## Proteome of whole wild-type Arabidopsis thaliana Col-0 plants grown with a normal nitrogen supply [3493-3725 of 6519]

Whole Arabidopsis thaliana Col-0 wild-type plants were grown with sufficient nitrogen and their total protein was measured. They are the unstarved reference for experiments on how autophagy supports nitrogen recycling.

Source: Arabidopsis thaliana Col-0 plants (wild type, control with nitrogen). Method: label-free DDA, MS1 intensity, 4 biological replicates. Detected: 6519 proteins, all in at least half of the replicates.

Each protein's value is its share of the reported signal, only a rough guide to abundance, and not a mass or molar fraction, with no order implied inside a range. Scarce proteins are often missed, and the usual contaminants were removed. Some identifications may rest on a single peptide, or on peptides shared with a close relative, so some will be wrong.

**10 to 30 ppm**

| gene or accession | protein name |
| --- | --- |
| ABC1K8 | Protein ACTIVITY OF BC1 COMPLEX KINASE 8, chloroplastic |
| ADF6 | Actin-depolymerizing factor 6 |
| AGD2 | Probable aldo-keto reductase 2 |
| AIG2A | Protein AIG2 A |
| At1g03250 | R3H domain protein |
| AT1G04530.1 | tetratricopeptide repeat 4 |
| At1g05720 | Selenoprotein F |
| At1g07360 | Zinc finger CCCH domain-containing protein 4 |
| AT1G09850.1 | xylem bark cysteine peptidase 3 |
| At1g13690 | (thale cress) hypothetical protein |
| At1g15790 | F7H2.13 protein |
| At1g15860 | Defective in cullin neddylation protein |
| At1g22800 | Putative methyltransferase At1g22800, mitochondrial |
| AT1G33400.2 | tetratricopeptide repeat 9 |
| At1g33780 | Electron transporter, putative (DUF179) |
| At1g48570 | RanBP2-type domain-containing protein |
| AT1G51400.1 |  |
| At1g52510 | (thale cress) hypothetical protein |
| AT1G54090.1 | exocyst subunit exo70 family protein D2 |
| At1g64650 | Molybdate-anion transporter |
| At1g66080 | HIKESHI-like, HIKESHI-LIKE PROTEIN1 |
| At1g66130 | NAD(P)-binding Rossmann-fold superfamily protein |
| AT1G74730.1 |  |
| At2g18690 | Transmembrane protein |
| At2g42320 | Uncharacterized protein At2g42320 |
| At2g45180 | At2g45180 |
| At3g02710 | ARM repeat superfamily protein |
| At3g06035 | Uncharacterized GPI-anchored protein At3g06035 |
| At3g15410 | Leucine-rich repeat (LRR) family protein |
| At3g16850 | Polygalacturonase Clade F 5 |
| At3g18430 | Calcineurin b subunit (Protein phosphatase 2b regulatory subunit)-like protein |
| At3g20800 | Cell differentiation protein RCD1 homolog |
| At3g21540 | Putative WD-repeat protein |
| At3g22845 | Transmembrane emp24 domain-containing protein p24beta3 |
| At3g25150 | AT3g25150/MJL12_9 |
| At3g26380 | Alpha-galactosidase |
| At3g26560 | Probable pre-mRNA-splicing factor ATP-dependent RNA helicase DEAH5 |
| At3g26770 | Alcohol dehydrogenase-like protein |
| At3g46630 | Uncharacterized protein |
| At3g49140 | Uncharacterized protein At3g49140 |
| At3g50520 | Phosphoglycerate mutase-like protein 4 |
| AT3G58110.1 | EAR motif-Containing Adaptor Protein |
| At4g12600 | Ribosomal protein L7Ae/L30e/S12e/Gadd45 family protein |
| At4g24330 | At4g24330 |
| At4g25730 | tRNA methyltransferase 7b |
| At4g25900 | glucose-6-phosphate 1-epimerase |
| At4g28360 | Large ribosomal subunit protein uL22c |
| At4g32605 | AT4G32605 protein |
| At4g34150 | At4g34150 |
| At4g36750 | Probable NAD(P)H dehydrogenase (quinone) FQR1-like 2 |
| At4g39820 | Uncharacterized protein At4g39820 |
| AT5G08050.1 |  |
| At5g27990 | Pre-rRNA-processing protein TSR2 |
| At5g33406 | HAT dimerization domain-containing protein / transposase-like protein |
| AT5G43400.1 |  |
| At5g45720 | Protein STICHEL-like 4 |
| At5g57700 | Sialidase domain-containing protein |
| AT5G59840.1 |  |
| At5g64400 | (thale cress) hypothetical protein |
| At5g65490 | Protein ecdysoneless homolog |
| BGAL5 | Beta-galactosidase 5 |
| CINV2 | Alkaline/neutral invertase CINV2 |
| CLH1 | Chlorophyllase-1 |
| CP12-2 | Calvin cycle protein CP12-2, chloroplastic |
| EMB2750 | Pentatricopeptide repeat-containing protein At3g06430, chloroplastic |
| ENODL19 | Early nodulin-like protein 19 |
| EXPA3 | Expansin-A3 |
| FER | Receptor-like protein kinase FERONIA |
| FIS1A | Mitochondrial fission 1 protein A |
| FOX1 | Berberine bridge enzyme-like 3 |
| GAMMACA1 | Gamma carbonic anhydrase 1, mitochondrial |
| GEBPL | GLABROUS1 enhancer-binding protein-like |
| GEK1 | D-aminoacyl-tRNA deacylase |
| GPT1 | Glucose-6-phosphate/phosphate translocator 1, chloroplastic |
| GSTU24 | Glutathione S-transferase U24 |
| HLP | Large ribosomal subunit protein uL14mz |
| HSP23.5 | 23.5 kDa heat shock protein, mitochondrial |
| NAPRT2 | Nicotinate phosphoribosyltransferase 2 |
| ND5 | NADH-ubiquinone oxidoreductase chain 5 |
| PDF2.2 | Defensin-like protein 2 |
| PFK6 | ATP-dependent 6-phosphofructokinase 6 |
| PHB6 | Prohibitin-6, mitochondrial |
| PME17 | Probable pectinesterase/pectinesterase inhibitor 17 |
| PUX4 | Plant UBX domain-containing protein 4 |
| RABD1 | Ras-related protein RABD1 |
| RBP47B' | Polyadenylate-binding protein RBP47B' |
| REIL2 | Cytoplasmic 60S subunit biogenesis factor REI1 homolog 2 |
| RH12 | DEAD-box ATP-dependent RNA helicase 12 |
| RPL2-N | Large ribosomal subunit protein uL2mz, N-terminal part |
| RPP0C | Large ribosomal subunit protein uL10x |
| SDH7A | Succinate dehydrogenase subunit 7A, mitochondrial |
| SDR3a | Short-chain dehydrogenase reductase 3a |
| SMD3A | Small nuclear ribonucleoprotein SmD3a |
| VAMP711 | Vesicle-associated membrane protein 711 |
| VPS26B | Vacuolar protein sorting-associated protein 26B |
| VPS45 | Vacuolar protein sorting-associated protein 45 homolog |
| VPS52 | Vacuolar protein sorting-associated protein 52 A |
| VPS53 | Vacuolar protein sorting-associated protein 53 A |
| WIN2 | Probable protein phosphatase 2C 59 |
| ZEU1 | Thymidylate kinase |

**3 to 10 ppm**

| gene | name |
| --- | --- |
| 4CL2 | 4-coumarate--CoA ligase 2 |
| ABCG32 | ABC transporter G family member 32 |
| ABCI21 | ABC transporter I family member 21 |
| AGD6 | Probable ADP-ribosylation factor GTPase-activating protein AGD6 |
| AHP3 | Histidine-containing phosphotransfer protein 3 |
| AL4 | PHD finger protein ALFIN-LIKE 4 |
| AL6 | PHD finger protein ALFIN-LIKE 6 |
| AOC3 | Allene oxide cyclase 3, chloroplastic |
| APR2 | 5'-adenylylsulfate reductase 2, chloroplastic |
| APUM5 | Pumilio homolog 5 |
| APXT | L-ascorbate peroxidase T, chloroplastic |
| ARD4 | Acireductone dioxygenase 4 |
| At1g06760 | Histone H1.1 |
| At1g09050 | Arginine-glutamic acid dipeptide repeat protein |
| At1g14450 | NADH dehydrogenase [ubiquinone] 1 beta subcomplex subunit 3-B |
| At1g21080 | At1g21080/T22I11_9 |
| At1g26170 | ARM repeat superfamily protein |
| AT1G27540.1 | F-Box/DUF295 Brassiceae-specific 2 |
| At1g27752 | Ubiquitin system component Cue protein |
| At1g30820 | CTP synthase 1 |
| At1g42440 | At1g42440/F7F22_7 |
| At1g50570 | At1g50570 |
| At1g52740 | Probable histone H2A variant 3 |
| At1g52780 | RING-type E3 ubiquitin transferase |
| At1g55160 | WAS/WASL-interacting family protein |
| At1g65030 | At1g65030 |
| At2g07725 | Large ribosomal subunit protein uL5m |
| At2g13440 | Glucose-inhibited division family A protein |
| At2g16940 | CC1- LIKE SPLICING FACTOR |
| At2g19680 | Copia-like retroelement pol polyprotein |
| At2g24395 | Uncharacterized protein |
| At2g25950 | PITH domain protein (DUF1000) |
| At2g28360 | SIT4 phosphatase-associated family protein |
| AT2G32180.1 | plastid transcriptionally active 18 |
| At2g34357 | ARM repeat superfamily protein |
| At2g34460 | Uncharacterized protein At2g34460, chloroplastic |
| At2g39420 | Putative phospholipase |
| At3g03570 | (thale cress) hypothetical protein |
| At3g04820 | Pseudouridine synthase family protein |
| AT3G05090.3 | LATERAL ROOT STIMULATOR 1 |
| At3g07140 | GPI transamidase component Gpi16 subunit family protein |
| At3g07690 | Glycerol-3-phosphate dehydrogenase [NAD(+)] At3g07690, cytosolic |
| At3g07810 | Putative RNA-binding protein |
| At3g13560 | Glucan endo-1,3-beta-glucosidase 4 |
| AT3G13740.3 |  |
| AT3G15690.2 | biotin/lipoyl attachment domain containing 3, BCCP-Like Protein 2 |
| At3g19000 | 2-oxoglutarate (2OG) and Fe(II)-dependent oxygenase superfamily protein |
| At3g19340 | Aminopeptidase (DUF3754) |
| At3g26700 | non-specific serine/threonine protein kinase |
| At3g28700 | Protein arginine methyltransferase NDUFAF7 |
| At3g45310 | Thiol protease aleurain-like |
| At3g46220 | E3 UFM1-protein ligase 1 homolog |
| At3g49601 | Pre-mRNA-splicing factor |
| AT3G57220.1 |  |
| At4g03150 | Uncharacterized protein |
| At4g12590 | ER membrane protein complex subunit 3 |
| At4g13860 | RNA-binding (RRM/RBD/RNP motifs) family protein |
| At4g18905 | Transducin/WD40 repeat-like superfamily protein |
| At4g22300 | Probable carboxylesterase SOBER1-like |
| AT4G22720.1 |  |
| At4g31460 | Large ribosomal subunit protein bL28m |
| At4g32940 | Vacuolar-processing enzyme gamma-isozyme |
| At5g04830 | (thale cress) hypothetical protein |
| At5g05570 | Tomosyn |
| At5g12240 | unknown protein |
| At5g19300 | At5g19300 |
| At5g24840 | tRNA (guanine-N(7)-)-methyltransferase |
| At5g25770 | Alpha/beta-Hydrolases superfamily protein |
| At5g38640 | Translation initiation factor eIF2B subunit delta |
| AT5G42090.1 |  |
| AT5G50310.1 |  |
| At5g57170 | MIF/D-DT-like 1 |
| At5g60460 | Protein transport protein Sec61 subunit beta |
| At5g67290 | Uncharacterized protein At5g67290 |
| atpI | ATP synthase subunit a, chloroplastic |
| CAR7 | Protein C2-DOMAIN ABA-RELATED 7 |
| CDC48E | Cell division control protein 48 homolog E |
| CER26 | Protein ECERIFERUM 26 |
| COAD | Phosphopantetheine adenylyltransferase |
| COG3 | Conserved oligomeric Golgi complex subunit 3 |
| CRR7 | Protein CHLORORESPIRATORY REDUCTION 7, chloroplastic |
| CXXS1 | Thioredoxin-like protein CXXS1 |
| CYS3 | Cysteine proteinase inhibitor 3 |
| DEGP8 | Protease Do-like 8, chloroplastic |
| DEK2 | DEK domain-containing chromatin-associated protein 2 |
| EXL2 | Protein EXORDIUM-like 2 |
| GAPCP2 | Glyceraldehyde-3-phosphate dehydrogenase GAPCP2, chloroplastic |
| GRIP | Protein GRIP |
| HDA19 | Histone deacetylase 19 |
| HIT4 | Protein HEAT INTOLERANT 4 |
| HST1 | Protein HASTY 1 |
| HTD1 | Protein HEAT STRESS TOLERANT DWD 1 |
| MAG5 | Protein transport protein SEC16A homolog |
| MOCS3 | Adenylyltransferase and sulfurtransferase MOCS3 |
| MORF5 | Multiple organellar RNA editing factor 5, chloroplastic/mitochondrial |
| MSBP2 | Membrane steroid-binding protein 2 |
| MSI1 | Histone-binding protein MSI1 |
| MYOB1 | Myosin-binding protein 1 |
| NADP-ME3 | NADP-dependent malic enzyme 3 |
| NUDT23 | Nudix hydrolase 23, chloroplastic |
| OPT4 | Oligopeptide transporter 4 |
| PABN2 | Polyadenylate-binding protein 2 |
| PABN3 | Polyadenylate-binding protein 3 |
| PME25 | Probable pectinesterase/pectinesterase inhibitor 25 |
| PP2A1 | Protein PHLOEM PROTEIN 2-LIKE A1 |
| PRDA1 | Protein PEP-RELATED DEVELOPMENT ARRESTED 1, chloroplastic |
| RAD52-1 | DNA repair RAD52-like protein 1, mitochondrial |
| RDL2 | Probable cysteine protease RDL2 |
| RER1B | Protein RER1B |
| RNP1 | Heterogeneous nuclear ribonucleoprotein 1 |
| RPL13AC | Large ribosomal subunit protein uL13x |
| RTNLB5 | Reticulon-like protein B5 |
| RZ1C | Glycine-rich RNA-binding protein RZ1C |
| SAT5 | Serine acetyltransferase 5 |
| SDF2 | Stromal cell-derived factor 2-like protein |
| SDH4 | Succinate dehydrogenase subunit 4, mitochondrial |
| SDR | Tropinone reductase homolog At2g29360 |
| SRP9 | Signal recognition particle 9 kDa protein |
| SSL8 | Protein STRICTOSIDINE SYNTHASE-LIKE 8 |
| STR11 | Rhodanese-like domain-containing protein 11, chloroplastic |
| TMK4 | Receptor-like kinase TMK4 |
| TOPP8 | Serine/threonine-protein phosphatase PP1 isozyme 8 |
| TRZ3 | tRNase Z TRZ3, mitochondrial |
| UBA2B | UBP1-associated protein 2B |
| UBA2C | UBP1-associated protein 2C |
| UGE4 | UDP-glucose 4-epimerase 4 |
| UREG | Urease accessory protein G |
| VHA-a1 | V-type proton ATPase subunit a1 |
| VPS25 | Vacuolar protein sorting-associated protein 25 |
| VPS9A | Vacuolar protein sorting-associated protein 9A |
| WDR26 | WD repeat-containing protein 26 homolog |
| XYN5 | Endo-1,4-beta-xylanase 5 |
| YBEY | Endoribonuclease YBEY, chloroplastic |